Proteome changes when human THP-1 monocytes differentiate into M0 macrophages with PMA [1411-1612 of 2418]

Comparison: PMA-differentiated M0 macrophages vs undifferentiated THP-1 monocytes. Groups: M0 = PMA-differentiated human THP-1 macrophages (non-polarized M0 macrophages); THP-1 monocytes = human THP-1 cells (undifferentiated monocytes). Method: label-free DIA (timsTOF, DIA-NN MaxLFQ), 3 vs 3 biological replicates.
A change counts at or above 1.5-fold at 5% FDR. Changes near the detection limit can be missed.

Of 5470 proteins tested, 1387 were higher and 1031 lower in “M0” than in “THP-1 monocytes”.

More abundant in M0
gene	description	fold
ITPRIP	Inositol 1,4,5-trisphosphate receptor-interacting protein	2.2×
TPD52L2	Tumor protein D54	2.2×
BORCS6	BLOC-1-related complex subunit 6	2.2×
AFG3L2	Mitochondrial inner membrane m-AAA protease component AFG3L2	2.2×
SCAMP2	Secretory carrier-associated membrane protein 2	2.2×
TAMM41	Phosphatidate cytidylyltransferase, mitochondrial	2.2×
SELENOF	Selenoprotein F	2.2×
ABCB7	Iron-sulfur clusters transporter ABCB7, mitochondrial	2.2×
TPCN1	Two pore channel protein 1	2.2×
ATP5ME	ATP synthase F(0) complex subunit e, mitochondrial	2.2×
SERINC1	Serine incorporator 1	2.2×
CERS2	Ceramide synthase 2	2.2×
PLEC	Plectin	2.2×
RAB2B	Ras-related protein Rab-2B	2.2×
C2CD2L	Phospholipid transfer protein C2CD2L	2.2×
JAGN1	Protein jagunal homolog 1	2.2×
VASP	Vasodilator-stimulated phosphoprotein	2.2×
ACADVL	Very long-chain specific acyl-CoA dehydrogenase, mitochondrial	2.2×
GRN	Progranulin	2.2×
ETFA	Electron transfer flavoprotein subunit alpha, mitochondrial	2.2×
ST14	Suppressor of tumorigenicity 14 protein	2.2×
SEC11A	Signal peptidase complex catalytic subunit SEC11A	2.2×
SEC22B	Vesicle-trafficking protein SEC22b	2.2×
AP3S2	AP-3 complex subunit sigma-2	2.2×
REEP5	Receptor expression-enhancing protein 5	2.2×
COX7A2L	Cytochrome c oxidase subunit 7A2-like, mitochondrial	2.2×
SEC61A1	Protein transport protein Sec61 subunit alpha isoform 1	2.2×
RCN1	Reticulocalbin-1	2.1×
TMEM201	Transmembrane protein 201	2.1×
NMNAT1	Nicotinamide/nicotinic acid mononucleotide adenylyltransferase 1	2.1×
ACOX3	Peroxisomal acyl-coenzyme A oxidase 3	2.1×
PCYOX1	Prenylcysteine oxidase 1	2.1×
CES2	Cocaine esterase	2.1×
CTBS	Di-N-acetylchitobiase	2.1×
TMEM192	Transmembrane protein 192	2.1×
C6orf47	Uncharacterized protein C6orf47	2.1×
RAPGEF1	Rap guanine nucleotide exchange factor 1	2.1×
FAF2	FAS-associated factor 2	2.1×
RMND1	Required for meiotic nuclear division protein 1 homolog	2.1×
C8orf82	UPF0598 protein C8orf82	2.1×
TAPT1	Transmembrane anterior posterior transformation protein 1 homolog	2.1×
ATP6V1E1	V-type proton ATPase subunit E 1	2.1×
TAP2	Antigen peptide transporter 2	2.1×
TMTC3	Protein O-mannosyl-transferase TMTC3	2.1×
APMAP	Adipocyte plasma membrane-associated protein	2.1×
ATP13A1	Endoplasmic reticulum transmembrane helix translocase	2.1×
DPAGT1	UDP-N-acetylglucosamine--dolichyl-phosphate N-acetylglucosaminephosphotransferase	2.1×
LYPLAL1	Lysophospholipase-like protein 1	2.1×
PTGES2	Prostaglandin E synthase 2	2.1×
CEPT1	Choline/ethanolaminephosphotransferase 1	2.1×
CYCS	Cytochrome c	2.1×
STX16	Syntaxin-16	2.1×
FAM8A1	Protein FAM8A1	2.1×
TRIM4	E3 ubiquitin-protein ligase TRIM4	2.1×
LETM1	Mitochondrial proton/calcium exchanger protein	2.1×
ADAM10	Disintegrin and metalloproteinase domain-containing protein 10	2.1×
TOMM20	Mitochondrial import receptor subunit TOM20 homolog	2.1×
VPS45	Vacuolar protein sorting-associated protein 45	2.1×
EMC7	Endoplasmic reticulum membrane protein complex subunit 7	2.1×
ATP6V1C1	V-type proton ATPase subunit C 1	2.1×
DNAJC5	DnaJ homolog subfamily C member 5	2.1×
UQCC2	Ubiquinol-cytochrome c reductase complex assembly factor 2	2.1×
FKBP1A	Peptidyl-prolyl cis-trans isomerase FKBP1A	2.1×
SLC27A3	Long-chain fatty acid transport protein 3	2.1×
NDUFB10	NADH dehydrogenase [ubiquinone] 1 beta subcomplex subunit 10	2.1×
AFG1L	AFG1-like ATPase	2.1×
HAAO	3-hydroxyanthranilate 3,4-dioxygenase	2.1×
PGS1	CDP-diacylglycerol--glycerol-3-phosphate 3-phosphatidyltransferase, mitochondrial	2.1×
SUMF2	Inactive C-alpha-formylglycine-generating enzyme 2	2.1×
PEX13	Peroxisomal membrane protein PEX13	2.1×
PLXND1	Plexin-D1	2.1×
SLC33A1	Acetyl-coenzyme A transporter 1	2.1×
SCO1	Protein SCO1 homolog, mitochondrial	2.1×
PIP4P1	Type 1 phosphatidylinositol 4,5-bisphosphate 4-phosphatase	2.1×
PITRM1	Presequence protease, mitochondrial	2.1×
NIPSNAP2	Protein NipSnap homolog 2	2.1×
MYO9B	Unconventional myosin-IXb	2.1×
NDUFA3	NADH dehydrogenase [ubiquinone] 1 alpha subcomplex subunit 3	2.1×
EMC3	ER membrane protein complex subunit 3	2.1×
TACO1	Translational activator of cytochrome c oxidase 1	2.1×
ATP2B1	Plasma membrane calcium-transporting ATPase 1	2.1×
MICOS13	MICOS complex subunit MIC13	2.1×
MTHFS	5-formyltetrahydrofolate cyclo-ligase	2.1×
PTPRE	Receptor-type tyrosine-protein phosphatase epsilon	2.1×
CD4	T-cell surface glycoprotein CD4	2.1×
CYB5R3	NADH-cytochrome b5 reductase 3	2.1×
WDR13	WD repeat-containing protein 13	2.1×
ATP6AP2	Renin receptor	2.1×
TBC1D9B	TBC1 domain family member 9B	2.1×
BANF1	Barrier-to-autointegration factor	2.1×
GDI1	Rab GDP dissociation inhibitor alpha	2.1×
RAB1A	Ras-related protein Rab-1A	2.1×
SLC25A3	Solute carrier family 25 member 3	2.1×
NAT14	Probable N-acetyltransferase 14	2.1×
DLD	Dihydrolipoyl dehydrogenase, mitochondrial	2.1×
PGD	6-phosphogluconate dehydrogenase, decarboxylating	2.1×
SLC12A9	Solute carrier family 12 member 9	2.1×
DECR2	Peroxisomal 2,4-dienoyl-CoA reductase [(3E)-enoyl-CoA-producing]	2.1×
GSTZ1	Maleylacetoacetate isomerase	2.1×
ABHD13	Protein ABHD13	2.1×
YIF1B	Protein YIF1B	2.1×

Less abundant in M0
gene_name	protein_name	fold
RPL13	Large ribosomal subunit protein eL13	1.7×
SMC1A	Structural maintenance of chromosomes protein 1A	1.7×
SNAP23	Synaptosomal-associated protein 23	1.7×
EIF2A	Eukaryotic translation initiation factor 2A	1.7×
GIGYF2	GRB10-interacting GYF protein 2	1.7×
MTHFD1	C-1-tetrahydrofolate synthase, cytoplasmic	1.7×
NOP16	Nucleolar protein 16	1.7×
MTF2	Metal-response element-binding transcription factor 2	1.7×
NCAPG	Condensin complex subunit 3	1.7×
RPL35	Large ribosomal subunit protein uL29	1.7×
RANBP1	Ran-specific GTPase-activating protein	1.7×
SRM	Spermidine synthase	1.7×
TRMT11	tRNA (guanine(10)-N(2))-methyltransferase TRMT11	1.7×
ARID1A	AT-rich interactive domain-containing protein 1A	1.7×
VARS1	Valine--tRNA ligase	1.7×
GATAD2B	Transcriptional repressor p66-beta	1.7×
CWC22	Pre-mRNA-splicing factor CWC22 homolog	1.7×
LDHB	L-lactate dehydrogenase B chain	1.7×
TMPO	Lamina-associated polypeptide 2, isoform alpha	1.7×
TLK2	Serine/threonine-protein kinase tousled-like 2	1.7×
PDCD5	Programmed cell death protein 5	1.7×
AAMDC	Mth938 domain-containing protein	1.7×
NRDC	Nardilysin	1.7×
HAUS4	HAUS augmin-like complex subunit 4	1.7×
RNF40	E3 ubiquitin-protein ligase BRE1B	1.7×
IFT25	Intraflagellar transport protein 25 homolog	1.7×
RTF1	RNA polymerase-associated protein RTF1 homolog	1.7×
RPL13A	Large ribosomal subunit protein uL13	1.7×
SERBP1	SERPINE1 mRNA-binding protein 1	1.7×
ZNF280D	Zinc finger protein 280D	1.7×
BAG2	BAG family molecular chaperone regulator 2	1.7×
CNOT7	CCR4-NOT transcription complex subunit 7	1.7×
TBL3	Transducin beta-like protein 3	1.7×
NAA15	N-alpha-acetyltransferase 15, NatA auxiliary subunit	1.7×
MPHOSPH10	U3 small nucleolar ribonucleoprotein protein MPP10	1.7×
GTF3C5	General transcription factor 3C polypeptide 5	1.7×
ALDH1B1	Aldehyde dehydrogenase X, mitochondrial	1.7×
GCLM	Glutamate--cysteine ligase regulatory subunit	1.7×
BUD31	Protein BUD31 homolog	1.7×
MYO1G	Unconventional myosin-Ig	1.7×
RNF2	E3 ubiquitin-protein ligase RING2	1.7×
HPRT1	Hypoxanthine-guanine phosphoribosyltransferase	1.7×
ZC3H15	Zinc finger CCCH domain-containing protein 15	1.7×
TRIP6	Thyroid receptor-interacting protein 6	1.7×
MLH1	DNA mismatch repair protein Mlh1	1.7×
DNAJC21	DnaJ homolog subfamily C member 21	1.7×
GOPC	Golgi-associated PDZ and coiled-coil motif-containing protein	1.7×
GTF2H1	General transcription factor IIH subunit 1	1.7×
PWP2	Periodic tryptophan protein 2 homolog	1.7×
HAUS5	HAUS augmin-like complex subunit 5	1.7×
HYPK	Huntingtin-interacting protein K	1.7×
RASSF2	Ras association domain-containing protein 2	1.7×
NUP50	Nuclear pore complex protein Nup50	1.7×
DDX5	Probable ATP-dependent RNA helicase DDX5	1.7×
ZNF280C	Zinc finger protein 280C	1.7×
METAP1	Methionine aminopeptidase 1	1.7×
STRBP	Spermatid perinuclear RNA-binding protein	1.7×
NOL10	Nucleolar protein 10	1.7×
SPIN1	Spindlin-1	1.7×
DIDO1	Death-inducer obliterator 1	1.7×
CEP43	Centrosomal protein 43	1.7×
NFXL1	NF-X1-type zinc finger protein NFXL1	1.7×
PLCG2	1-phosphatidylinositol 4,5-bisphosphate phosphodiesterase gamma-2	1.7×
UXT	Protein UXT	1.7×
PPIL1	Peptidyl-prolyl cis-trans isomerase-like 1	1.7×
WDR70	WD repeat-containing protein 70	1.7×
PREX1	Phosphatidylinositol 3,4,5-trisphosphate-dependent Rac exchanger 1 protein	1.7×
ACLY	ATP-citrate synthase	1.7×
NUDCD2	NudC domain-containing protein 2	1.7×
TUBB4B	Tubulin beta-4B chain	1.7×
DTD1	D-aminoacyl-tRNA deacylase 1	1.7×
ATXN2L	Ataxin-2-like protein	1.7×
ZNF24	Zinc finger protein 24	1.7×
SURF6	Surfeit locus protein 6	1.7×
CCPG1	Cell cycle progression protein 1	1.7×
TRIM27	Zinc finger protein RFP	1.7×
CENPV	Centromere protein V	1.7×
TOE1	Target of EGR1 protein 1	1.7×
CELF1	CUGBP Elav-like family member 1	1.7×
BRMS1	Breast cancer metastasis-suppressor 1	1.7×
TRAF3IP3	TRAF3-interacting JNK-activating modulator	1.7×
HNRNPM	Heterogeneous nuclear ribonucleoprotein M	1.7×
CEP170	Centrosomal protein of 170 kDa	1.7×
ACTL6A	Actin-like protein 6A	1.7×
BTAF1	TATA-binding protein-associated factor 172	1.7×
PCYT2	Ethanolamine-phosphate cytidylyltransferase	1.7×
WDR89	WD repeat-containing protein 89	1.7×
UMPS	Uridine 5'-monophosphate synthase	1.7×
HMBS	Porphobilinogen deaminase	1.7×
LRRFIP2	Leucine-rich repeat flightless-interacting protein 2	1.7×
GSTM3	Glutathione S-transferase Mu 3	1.7×
CDC73	Parafibromin	1.7×
FSAF1	40S small subunit processome assembly factor 1	1.6×
DDX59	Probable ATP-dependent RNA helicase DDX59	1.6×
SETD7	Histone-lysine N-methyltransferase SETD7	1.6×
CSK	Tyrosine-protein kinase CSK	1.6×
MAPK14	Mitogen-activated protein kinase 14	1.6×
LIMD2	LIM domain-containing protein 2	1.6×
BMS1	Ribosome biogenesis protein BMS1 homolog	1.6×
DCAF13	DDB1- and CUL4-associated factor 13	1.6×
ISY1	Pre-mRNA-splicing factor ISY1 homolog	1.6×